Shoot metabolites of Arabidopsis thaliana accession Cvi-0 under nitrogen deficiency versus nitrogen-sufficient control

Cvi-0, an accession from the Cape Verde Islands, was grown in soil on an automated phenotyping platform under well-watered conditions. Plants received either a 5 mM nitrate nutrient solution (control) or the same volume at 0.5 mM nitrate (nitrogen deficiency). Shoots were harvested and a derivatized polar extract was analysed by gas chromatography–mass spectrometry with electron ionization.

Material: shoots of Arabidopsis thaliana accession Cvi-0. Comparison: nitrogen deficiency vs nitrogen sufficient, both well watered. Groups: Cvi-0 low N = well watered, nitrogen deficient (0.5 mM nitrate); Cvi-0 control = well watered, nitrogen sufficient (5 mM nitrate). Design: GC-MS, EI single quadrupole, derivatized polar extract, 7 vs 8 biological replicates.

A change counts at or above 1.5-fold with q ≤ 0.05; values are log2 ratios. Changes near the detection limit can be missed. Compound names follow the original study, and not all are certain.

Of 100 compounds compared, 35 were higher and 14 lower in “Cvi-0 low N” than in “Cvi-0 control”.

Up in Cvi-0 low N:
name	log2 ratio	same direction in
Galactinol	+3.6	7/7
Raffinose	+3.5	7/7
Digalactosylglycerol	+2.9	7/7
Fructose	+2.3	7/7
Phosphoric acid	+1.6	7/7
Arabitol	+1.6	6/7
myo-Inositol	+1.5	7/7
Indole-3-acetonitrile	+1.4	6/6
Inositol 1-phosphate	+1.4	7/7
Sinigrin	+1.2	7/7
Galactose	+1.1	7/7
Fumaric acid	+1.1	7/7
Nicotinic acid	+1.0	7/7
Glycerophosphoinositol	+1.0	6/6
Histidine	+1.0	7/7
Succinic acid	+1.0	7/7
Erythronic acid	+1.0	7/7
Glucose	+1.0	7/7
Pentonic acid	+0.9	7/7
Glucuronic acid	+0.9	6/6
Ribonic acid	+0.9	7/7
Citric acid	+0.9	7/7
Sedoheptulose 7-phosphate	+0.9	7/7
Glycerol 3-phosphate	+0.8	6/7
Glycerophosphoglycerol	+0.8	7/7
Galactosylglycerol	+0.8	7/7
Ribulose 5-phosphate	+0.8	6/6
Galactonic acid	+0.7	7/7
Threonic acid	+0.7	7/7
Gluconic acid	+0.7	6/6
Ribose 5-phosphate	+0.7	5/6
alpha-Tocopherol	+0.7	6/7
Malic acid	+0.7	7/7
Mannose	+0.6	7/7
scyllo-Inositol	+0.6	7/7

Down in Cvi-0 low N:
name	log2 ratio	same direction in
Glycine	-2.9	7/7
Agmatine	-2.9	7/7
Glutamine	-2.7	7/7
Asparagine	-2.6	7/7
Arginine	-2.6	7/7
Threonine	-2.5	7/7
Homoserine	-2.0	6/6
Putrescine	-1.7	7/7
Alanine	-1.4	7/7
2-Isopropylmalic acid	-1.2	7/7
Lysine	-1.0	6/6
Palmitelaidic acid	-0.7	5/6
O-Acetylserine	-0.6	6/6
Proline	-0.6	7/7

Galactinol and raffinose increase more than tenfold, with fructose, digalactosylglycerol and myo-inositol also higher. Nitrogen-rich metabolites, among them glycine, agmatine, glutamine, asparagine, arginine and threonine, fall roughly six- to sevenfold.